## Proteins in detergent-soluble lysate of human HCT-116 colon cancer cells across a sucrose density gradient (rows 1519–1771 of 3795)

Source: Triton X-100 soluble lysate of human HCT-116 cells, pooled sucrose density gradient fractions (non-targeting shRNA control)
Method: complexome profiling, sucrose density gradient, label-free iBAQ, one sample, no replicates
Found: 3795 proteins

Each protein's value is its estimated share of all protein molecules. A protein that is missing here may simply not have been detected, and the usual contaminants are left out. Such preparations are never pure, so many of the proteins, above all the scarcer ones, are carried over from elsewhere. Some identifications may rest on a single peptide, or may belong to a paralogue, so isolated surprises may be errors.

ARPC2 (Actin-related protein 2/3 complex subunit 2): 30 ppm, annotated in: cytoplasm and cytoskeleton; SLC35E1 (Solute carrier family 35 member E1): 30 ppm, annotated in: membrane; OGFR (Opioid growth factor receptor): 30 ppm, annotated in: cytoplasm and nucleus; PPP5C (Serine/threonine-protein phosphatase): 30 ppm; AGPAT1 (1-acyl-sn-glycerol-3-phosphate acyltransferase alpha): 30 ppm, annotated in: endoplasmic reticulum; CSNK1G3 (Casein kinase I isoform gamma-3): 30 ppm, annotated in: cytoplasm; SPCS1 (Signal peptidase complex subunit 1): 30 ppm, annotated in: endoplasmic reticulum; MPZL1 (Myelin protein zero-like protein 1): 30 ppm, annotated in: membrane; PTPMT1 (Phosphatidylglycerophosphatase and protein-tyrosine phosphatase 1): 30 ppm, annotated in: mitochondrion; COPS6 (COP9 signalosome complex subunit 6): 30 ppm; LRRC47 (Leucine-rich repeat-containing protein 47): 29 ppm; DDX42 (ATP-dependent RNA helicase DDX42): 29 ppm, annotated in: cytoplasm and nucleus.
RAB27A (Ras-related protein Rab-27A): 29 ppm; IGF2R (Cation-independent mannose-6-phosphate receptor): 29 ppm, annotated in: Golgi and endosome membrane; RNPEP (Aminopeptidase B): 29 ppm, annotated in: secreted; PIGK (GPI-anchor transamidase): 29 ppm; GPX1 (Glutathione peroxidase): 29 ppm; RHOF (Rho-related GTP-binding protein RhoF): 29 ppm, annotated in: cell membrane and cytoplasm; DPP7 (Dipeptidyl peptidase 2): 29 ppm; CLIC4 (Chloride intracellular channel protein 4): 29 ppm, annotated in: cytoplasm and cytoskeleton; ARHGAP18 (Rho GTPase-activating protein 18): 29 ppm, annotated in: cytoplasm; PITPNC1 (Cytoplasmic phosphatidylinositol transfer protein 1): 29 ppm, annotated in: cytoplasm; RCE1 (CAAX prenyl protease 2): 29 ppm; LSM3 (U6 snRNA-associated Sm-like protein LSm3): 29 ppm, annotated in: nucleus.
POLDIP2 (Polymerase delta-interacting protein 2): 29 ppm, annotated in: mitochondrion and nucleus; ALG13 (Putative bifunctional UDP-N-acetylglucosamine transferase and deubiquitinase ALG13): 29 ppm; SUCLA2 (Succinate--CoA ligase [ADP-forming] subunit beta, mitochondrial): 29 ppm, annotated in: mitochondrion; UNC119B (Protein unc-119 homolog B): 29 ppm, annotated in: cell projection and cilium; ORMDL1 (ORM1-like protein 1): 29 ppm, annotated in: endoplasmic reticulum; ZFAND1 (AN1-type zinc finger protein 1): 29 ppm, annotated in: cytoplasm and stress granule; ADPRS (ADP-ribosylhydrolase ARH3): 29 ppm, annotated in: nucleus and cytoplasm; BTF3L4 (Transcription factor BTF3 homolog 4): 29 ppm; UBQLN2 (Ubiquilin-2): 29 ppm, annotated in: cytoplasm and nucleus; SNRNP70 (U1 small nuclear ribonucleoprotein 70 kDa): 29 ppm, annotated in: nucleus and nucleoplasm; USP14 (Ubiquitin carboxyl-terminal hydrolase 14): 29 ppm, annotated in: cytoplasm and cell membrane; GCA (Grancalcin): 29 ppm.
PPP1CB (Serine/threonine-protein phosphatase PP1-beta catalytic subunit): 29 ppm, annotated in: cytoplasm and nucleus; RUVBL2 (RuvB-like 2): 29 ppm, annotated in: nucleus and nucleoplasm; SDC4 (Syndecan-4): 28 ppm, annotated in: membrane and secreted; ABCC1 (Multidrug resistance-associated protein 1): 28 ppm; SMDT1 (Essential MCU regulator, mitochondrial): 28 ppm, annotated in: mitochondrion; RHOT1 (Mitochondrial Rho GTPase 1): 28 ppm, annotated in: mitochondrion; COMMD3 (COMM domain-containing protein 3): 28 ppm, annotated in: cytoplasm and nucleus; RAB33B (Ras-related protein Rab-33B): 28 ppm, annotated in: Golgi and preautophagosomal structure membrane; LDAH (Lipid droplet-associated hydrolase): 28 ppm; CHP1 (Calcineurin B homologous protein 1): 28 ppm, annotated in: nucleus and cytoplasm; CMTM6 (CKLF-like MARVEL transmembrane domain-containing protein 6): 28 ppm, annotated in: cell membrane and early endosome membrane; PIGT (GPI transamidase component PIG-T): 28 ppm.
SELENOF (Selenoprotein F): 28 ppm; EIF3B (Eukaryotic translation initiation factor 3 subunit B): 28 ppm, annotated in: cytoplasm and stress granule; MCM6 (DNA replication licensing factor MCM6): 28 ppm, annotated in: nucleus and chromosome; PFAS (Phosphoribosylformylglycinamidine synthase): 28 ppm, annotated in: cytoplasm; CCT5 (T-complex protein 1 subunit epsilon): 28 ppm, annotated in: cytoplasm and cytoskeleton; SARS (Serine--tRNA ligase, cytoplasmic): 28 ppm; SLC5A6 (Sodium-dependent multivitamin transporter): 28 ppm, annotated in: cell membrane and apical cell membrane; ERP44 (Endoplasmic reticulum resident protein 44): 28 ppm, annotated in: endoplasmic reticulum; UQCRB (Cytochrome b-c1 complex subunit 7): 28 ppm, annotated in: mitochondrion; DNAJA2 (DnaJ homolog subfamily A member 2): 28 ppm, annotated in: membrane; PPM1G (Protein phosphatase 1G): 28 ppm, annotated in: cytoplasm and membrane; PRRC1 (Protein PRRC1): 28 ppm, annotated in: Golgi and cytoplasm.
LANCL1 (LanC-like protein 1): 28 ppm; MSH6 (DNA mismatch repair protein Msh6): 27 ppm, annotated in: nucleus and chromosome; RAB3B (Ras-related protein Rab-3B): 27 ppm, annotated in: cell membrane and Golgi; CDV3 (Protein CDV3 homolog): 27 ppm, annotated in: cytoplasm; METAP1 (Methionine aminopeptidase 1): 27 ppm, annotated in: cytoplasm; PDXDC1 (Pyridoxal-dependent decarboxylase domain-containing protein 1): 27 ppm; COA1 (Cytochrome c oxidase assembly factor 1 homolog): 27 ppm, annotated in: mitochondrion; GPR89B (Golgi pH regulator B): 27 ppm, annotated in: Golgi; TIMM22 (Mitochondrial import inner membrane translocase subunit Tim22): 27 ppm, annotated in: mitochondrion; ATP6V0D1 (V-type proton ATPase subunit): 27 ppm; RFC5 (Replication factor C subunit 5): 27 ppm, annotated in: nucleus; YKT6 (Synaptobrevin homolog YKT6): 27 ppm, annotated in: cytoplasm and cytosol.
C12orf57 (Protein C10): 27 ppm, annotated in: cytoplasm; DCPS (m7GpppX diphosphatase): 27 ppm, annotated in: cytoplasm and nucleus; HPCAL1 (Hippocalcin-like protein 1): 27 ppm, annotated in: membrane; ACTB (Actin, cytoplasmic 1): 27 ppm, annotated in: cytoplasm and cytoskeleton; HSD17B4 (Peroxisomal multifunctional enzyme type 2): 27 ppm, annotated in: peroxisome; SLC4A7 (Anion exchange protein): 27 ppm; ACO1 (Cytoplasmic aconitate hydratase): 27 ppm, annotated in: cytoplasm and cytosol; CTBP2 (C-terminal-binding protein 2): 27 ppm; COASY (Bifunctional coenzyme A synthase): 26 ppm, annotated in: cytoplasm and mitochondrion; GNL1 (Guanine nucleotide-binding protein-like 1): 26 ppm; ZDHHC3 (Palmitoyltransferase ZDHHC3): 26 ppm, annotated in: Golgi; SRP9 (Signal recognition particle 9 kDa protein): 26 ppm, annotated in: cytoplasm.
PXMP2 (Peroxisomal membrane protein 2): 26 ppm, annotated in: peroxisome; PIGS (GPI-anchor transamidase component PIGS): 26 ppm, annotated in: endoplasmic reticulum; METTL7B (Methyltransferase-like protein 7B): 26 ppm; COPA (Coatomer subunit alpha): 26 ppm, annotated in: cytoplasm and Golgi; SDF2L1 (Stromal cell-derived factor 2-like protein 1): 26 ppm, annotated in: endoplasmic reticulum; EIF1AD (Probable RNA-binding protein EIF1AD): 26 ppm; NAPRT (Nicotinate phosphoribosyltransferase): 26 ppm; RPS6 (Small ribosomal subunit protein eS6): 26 ppm, annotated in: cytoplasm and nucleus; RAVER1 (Ribonucleoprotein PTB-binding 1): 25 ppm; GOLPH3 (Golgi phosphoprotein 3): 25 ppm, annotated in: Golgi and mitochondrion; ZDHHC6 (Palmitoyltransferase ZDHHC6): 25 ppm, annotated in: endoplasmic reticulum; MFSD1 (Major facilitator superfamily domain-containing protein 1): 25 ppm.
UBAP2L (Ubiquitin-associated protein 2-like): 25 ppm; PDE12 (2',5'-phosphodiesterase 12): 25 ppm, annotated in: mitochondrion; GSPT1 (Eukaryotic peptide chain release factor GTP-binding subunit ERF3A): 25 ppm; TMEM38B (Trimeric intracellular cation channel type B): 25 ppm, annotated in: endoplasmic reticulum; PAPSS1 (Bifunctional 3'-phosphoadenosine 5'-phosphosulfate synthase 1): 25 ppm; ERO1A (ERO1-like protein alpha): 25 ppm, annotated in: endoplasmic reticulum and Golgi; ATAD3A (ATPase family AAA domain-containing protein 3A): 25 ppm; PTGFRN (Prostaglandin F2 receptor negative regulator): 25 ppm, annotated in: endoplasmic reticulum and Golgi; MPV17L2 (Mpv17-like protein 2): 25 ppm, annotated in: membrane and mitochondrion; UBE2G2 (Ubiquitin-conjugating enzyme E2 G2): 25 ppm, annotated in: endoplasmic reticulum and lipid droplet; PSMG2 (Proteasome assembly chaperone 2): 25 ppm, annotated in: nucleus; VPS35 (Vacuolar protein sorting-associated protein 35): 25 ppm, annotated in: cytoplasm and membrane.
UBA2 (SUMO-activating enzyme subunit 2): 25 ppm, annotated in: cytoplasm and nucleus; CHCHD10 (Coiled-coil-helix-coiled-coil-helix domain-containing protein 10, mitochondrial): 24 ppm; NIPSNAP2 (Protein NipSnap homolog 2): 24 ppm; OXA1L (Mitochondrial inner membrane protein OXA1L): 24 ppm; TELO2 (Telomere length regulation protein TEL2 homolog): 24 ppm, annotated in: cytoplasm and membrane; ECHDC1 (Ethylmalonyl-CoA decarboxylase): 24 ppm, annotated in: cytoplasm and cytosol; SUMF2 (Sulfatase-modifying factor 2): 24 ppm; GOLM2 (Protein GOLM2): 24 ppm, annotated in: membrane; ACAA1 (3-ketoacyl-CoA thiolase, peroxisomal): 24 ppm, annotated in: peroxisome; HGS (Hepatocyte growth factor-regulated tyrosine kinase substrate): 24 ppm, annotated in: cytoplasm and early endosome membrane; SEPT7 (Septin-7): 24 ppm; CKAP5 (Cytoskeleton-associated protein 5): 24 ppm, annotated in: cytoplasm and cytoskeleton.
CSNK2B (Casein kinase II subunit beta): 24 ppm; FN3KRP (Ketosamine-3-kinase): 24 ppm; NAB2 (NGFI-A-binding protein 2): 24 ppm, annotated in: nucleus; PKP3 (Plakophilin-3): 24 ppm, annotated in: nucleus and cell junction; PAPOLA (Poly(A) polymerase alpha): 24 ppm; SLC25A12 (Electrogenic aspartate/glutamate antiporter SLC25A12, mitochondrial): 24 ppm, annotated in: mitochondrion; PPIL1 (Peptidyl-prolyl cis-trans isomerase-like 1): 24 ppm, annotated in: nucleus; DDB1 (DNA damage-binding protein 1): 24 ppm, annotated in: cytoplasm and nucleus; HNRNPA3 (Heterogeneous nuclear ribonucleoprotein A3): 24 ppm, annotated in: nucleus; SLC35B4 (Nucleotide sugar transporter SLC35B4): 24 ppm, annotated in: endoplasmic reticulum; CMTM7 (CKLF-like MARVEL transmembrane domain-containing protein 7): 24 ppm, annotated in: membrane; SEPHS1 (Selenide, water dikinase 1): 24 ppm, annotated in: cell membrane and nucleus.
TMEM199 (Transmembrane protein 199): 23 ppm; POLR2J3 (DNA-directed RNA polymerase II subunit RPB11-b2): 23 ppm; SDCBP (Syntenin-1): 23 ppm, annotated in: cell junction and focal adhesion; PDP1 ([Pyruvate dehydrogenase [acetyl-transferring]]-phosphatase 1, mitochondrial): 23 ppm, annotated in: mitochondrion; SREK1 (Splicing regulatory glutamine/lysine-rich protein 1): 23 ppm; SERPINB5 (Serpin B5): 23 ppm, annotated in: secreted and extracellular space; TAP1 (Antigen peptide transporter 1): 23 ppm; TPBG (Trophoblast glycoprotein): 23 ppm, annotated in: cell membrane; SEC23IP (SEC23-interacting protein): 23 ppm, annotated in: cytoplasmic vesicle and copii-coated vesicle membrane; SCO2 (Protein SCO2 homolog, mitochondrial): 23 ppm, annotated in: mitochondrion; CYP51A1 (Lanosterol 14-alpha demethylase): 23 ppm, annotated in: endoplasmic reticulum and microsome membrane; SLC35B1 (Solute carrier family 35 member B1): 23 ppm, annotated in: endoplasmic reticulum.
RPS7 (Small ribosomal subunit protein eS7): 23 ppm, annotated in: cytoplasm and cytoskeleton; PSMD13 (26S proteasome non-ATPase regulatory subunit 13): 23 ppm; NAPG (Gamma-soluble NSF attachment protein): 23 ppm, annotated in: membrane and Golgi; PLD3 (5'-3' exonuclease PLD3): 23 ppm, annotated in: endoplasmic reticulum and lysosome; GSS (Glutathione synthetase): 23 ppm; NDC1 (Nucleoporin NDC1): 23 ppm, annotated in: nucleus and nuclear pore complex; ZBTB8OS (Protein archease): 23 ppm; TSFM (Elongation factor Ts, mitochondrial): 23 ppm, annotated in: mitochondrion; XPO4 (Exportin-4): 23 ppm, annotated in: cytoplasm and nucleus; DNAJC13 (DnaJ homolog subfamily C member 13): 23 ppm, annotated in: early endosome and early endosome membrane; MT-CYB (Cytochrome b): 23 ppm, annotated in: mitochondrion; SLC7A6 (Y+L amino acid transporter 2): 23 ppm, annotated in: cell membrane.
C5orf51 (UPF0600 protein C5orf51): 23 ppm; AIFM1 (Apoptosis-inducing factor 1, mitochondrial): 23 ppm, annotated in: mitochondrion and cytoplasm; PIP4P1 (Type 1 phosphatidylinositol 4,5-bisphosphate 4-phosphatase): 23 ppm, annotated in: late endosome membrane and lysosome; APOOL (MICOS complex subunit): 23 ppm; TRIM25 (E3 ubiquitin/ISG15 ligase TRIM25): 22 ppm, annotated in: cytoplasm and stress granule; THADA (tRNA (32-2'-O)-methyltransferase regulator THADA): 22 ppm; SNX1 (Sorting nexin-1): 22 ppm, annotated in: endosome membrane and Golgi; ULBP3 (UL16-binding protein 3): 22 ppm, annotated in: cell membrane; PTGR1 (Prostaglandin reductase 1): 22 ppm, annotated in: cytoplasm; GPR107 (G protein-coupled receptor 107, isoform CRA_c): 22 ppm; AIP (AH receptor-interacting protein): 22 ppm, annotated in: cytoplasm; TMEM214 (Transmembrane protein 214): 22 ppm, annotated in: endoplasmic reticulum.
MRPL14 (Large ribosomal subunit protein uL14m): 22 ppm, annotated in: mitochondrion; CAT (Catalase): 22 ppm, annotated in: peroxisome; TUBB2A (Tubulin beta-2A chain): 22 ppm, annotated in: cytoplasm and cytoskeleton; AMFR (E3 ubiquitin-protein ligase AMFR): 22 ppm, annotated in: endoplasmic reticulum; TYMS (Thymidylate synthase): 22 ppm, annotated in: nucleus and cytoplasm; SLC27A4 (Long-chain fatty acid transport protein 4): 22 ppm, annotated in: endoplasmic reticulum; NTSR1 (Neurotensin receptor type 1): 22 ppm, annotated in: cell membrane and membrane raft; KHDRBS1 (KH domain-containing, RNA-binding, signal transduction-associated protein 1): 22 ppm, annotated in: nucleus and cytoplasm; CD164 (Sialomucin core protein 24): 22 ppm; MAD2L1 (Mitotic spindle assembly checkpoint protein MAD2A): 22 ppm, annotated in: nucleus and chromosome; FLVCR1 (Choline/ethanolamine transporter FLVCR1): 22 ppm, annotated in: cell membrane and mitochondrion; RMDN3 (Regulator of microtubule dynamics protein 3): 22 ppm, annotated in: mitochondrion and cytoplasm.
OVCA2 (Esterase OVCA2): 22 ppm; UNC45A (Protein unc-45 homolog A): 21 ppm; ZNRF2 (E3 ubiquitin-protein ligase ZNRF2): 21 ppm, annotated in: endosome membrane and lysosome; PMPCB (Mitochondrial-processing peptidase subunit beta): 21 ppm, annotated in: mitochondrion; EIF3H (Eukaryotic translation initiation factor 3 subunit H): 21 ppm; RRM1 (Ribonucleoside-diphosphate reductase large subunit): 21 ppm, annotated in: cytoplasm; UBE2O ((E3-independent) E2 ubiquitin-conjugating enzyme): 21 ppm, annotated in: cytoplasm and nucleus; COPS2 (COP9 signalosome complex subunit 2): 21 ppm; PLS3 (Plastin-3): 21 ppm, annotated in: cytoplasm; GRB2 (Growth factor receptor-bound protein 2): 21 ppm, annotated in: nucleus and cytoplasm; CMTM4 (CKLF-like MARVEL transmembrane domain-containing protein 4): 21 ppm; BABAM1 (BRISC and BRCA1-A complex member 1): 21 ppm.
SGTA (Small glutamine-rich tetratricopeptide repeat-containing protein alpha): 21 ppm, annotated in: cytoplasm and nucleus; CDC42SE1 (CDC42 small effector protein 1): 21 ppm, annotated in: cytoplasm and cytoskeleton; SMARCC1 (SWI/SNF complex subunit SMARCC1): 21 ppm, annotated in: nucleus and cytoplasm; PNKD (Probable thioesterase PNKD): 21 ppm, annotated in: cell membrane and mitochondrion; PSMB7 (Proteasome subunit beta type-7): 21 ppm, annotated in: cytoplasm and nucleus; RPL18A (60S ribosomal protein L18a): 21 ppm; LGALS3BP (Galectin-3-binding protein): 21 ppm, annotated in: secreted and extracellular space; PPP1CC (Serine/threonine-protein phosphatase): 21 ppm; DNM2 (Dynamin-2): 21 ppm, annotated in: cytoplasm and cytoskeleton; MTCH1 (Mitochondrial carrier homolog 1): 21 ppm, annotated in: mitochondrion; TMEM87A (Transmembrane protein 87A): 21 ppm, annotated in: cell membrane and Golgi; RPL36 (Large ribosomal subunit protein eL36): 21 ppm, annotated in: cytoplasm and cytosol.
RTCB (RNA-splicing ligase RtcB homolog): 21 ppm, annotated in: nucleus and cytoplasm; SAMM50 (Sorting and assembly machinery component 50 homolog): 21 ppm, annotated in: mitochondrion and cytoplasm; RAB2B (Ras-related protein Rab-2B): 21 ppm, annotated in: cell membrane and endoplasmic reticulum; ZDHHC13 (Palmitoyltransferase ZDHHC13): 21 ppm, annotated in: Golgi and cytoplasmic vesicle membrane; RPS23 (Small ribosomal subunit protein uS12): 21 ppm, annotated in: cytoplasm and cytosol; ZBTB9 (Zinc finger and BTB domain-containing protein 9): 21 ppm; CRYZ (Quinone oxidoreductase): 21 ppm, annotated in: cytoplasm; SF3B2 (Splicing factor 3B subunit 2): 21 ppm, annotated in: nucleus; FBXO22 (F-box only protein 22): 21 ppm, annotated in: cytoplasm and nucleus; CDK5RAP3 (CDK5 regulatory subunit-associated protein 3): 20 ppm, annotated in: endoplasmic reticulum and cytoplasm; RBM12 (RNA-binding protein 12): 20 ppm, annotated in: nucleus; EIF1AX (Eukaryotic translation initiation factor 1A, X-chromosomal): 20 ppm, annotated in: cytoplasm.
CD46 (Membrane cofactor protein): 20 ppm, annotated in: cytoplasmic vesicle and secretory vesicle; ENAH (Protein enabled homolog): 20 ppm, annotated in: cytoplasm and cytoskeleton; PM20D2 (Xaa-Arg dipeptidase): 20 ppm; AP3S1 (AP-3 complex subunit sigma-1): 20 ppm, annotated in: Golgi and cytoplasmic vesicle membrane; MSMO1 (Methylsterol monooxygenase 1): 20 ppm, annotated in: endoplasmic reticulum; SCPEP1 (Retinoid-inducible serine carboxypeptidase): 20 ppm, annotated in: secreted; STX4 (Syntaxin-4): 20 ppm; EIF2S1 (Eukaryotic translation initiation factor 2 subunit 1): 20 ppm, annotated in: cytoplasm and stress granule; MSH2 (DNA mismatch repair protein Msh2): 20 ppm, annotated in: nucleus and chromosome; SRP54 (Signal recognition particle subunit SRP54): 20 ppm, annotated in: nucleus and cytoplasm; ALG11 (GDP-Man:Man(3)GlcNAc(2)-PP-Dol alpha-1,2-mannosyltransferase): 20 ppm, annotated in: endoplasmic reticulum; SNX2 (Sorting nexin-2): 20 ppm, annotated in: early endosome membrane and cell projection.
ATP5MF-PTCD1 (ATP5MF-PTCD1 readthrough): 20 ppm; IARS2 (Isoleucine--tRNA ligase, mitochondrial): 20 ppm, annotated in: mitochondrion; GATD1 (Glutamine amidotransferase-like class 1 domain-containing protein 1): 20 ppm, annotated in: secreted and early endosome; NAGK (N-acetyl-D-glucosamine kinase): 20 ppm; EIF3A (Eukaryotic translation initiation factor 3 subunit A): 20 ppm, annotated in: cytoplasm; RAD23A (UV excision repair protein RAD23 homolog A): 20 ppm; KPNA4 (Importin subunit alpha-3): 20 ppm, annotated in: cytoplasm and nucleus; LAD1 (Ladinin-1): 20 ppm, annotated in: secreted and extracellular space; GAA (Lysosomal alpha-glucosidase): 20 ppm, annotated in: lysosome; NDUFA8 (NADH dehydrogenase [ubiquinone] 1 alpha subcomplex subunit 8): 20 ppm, annotated in: mitochondrion; ENY2 (Transcription and mRNA export factor ENY2): 20 ppm, annotated in: nucleus and nucleoplasm; SDSL (Serine dehydratase-like): 20 ppm.
RNF170 (E3 ubiquitin-protein ligase RNF170): 20 ppm; GOLGB1 (Golgin subfamily B member 1): 19 ppm, annotated in: Golgi; TOR1AIP2 (Torsin-1A-interacting protein 2): 19 ppm, annotated in: endoplasmic reticulum and nucleus; RPS13 (Small ribosomal subunit protein uS15): 19 ppm, annotated in: cytoplasm and nucleus; ASAH1 (Acid ceramidase): 19 ppm; SLC38A10 (Solute carrier family 38 member 10): 19 ppm, annotated in: membrane; AVL9 (Late secretory pathway protein AVL9 homolog): 19 ppm; CARS (Cysteine--tRNA ligase, cytoplasmic): 19 ppm; PPP4R3A (Serine/threonine-protein phosphatase 4 regulatory subunit 3A): 19 ppm; CCDC124 (Coiled-coil domain-containing protein 124): 19 ppm, annotated in: cytoplasm and cytoskeleton; BCLAF1 (Bcl-2-associated transcription factor 1): 19 ppm; BAG2 (BAG family molecular chaperone regulator 2): 19 ppm.
IFT27 (Intraflagellar transport protein 27 homolog): 19 ppm, annotated in: cell projection and cilium.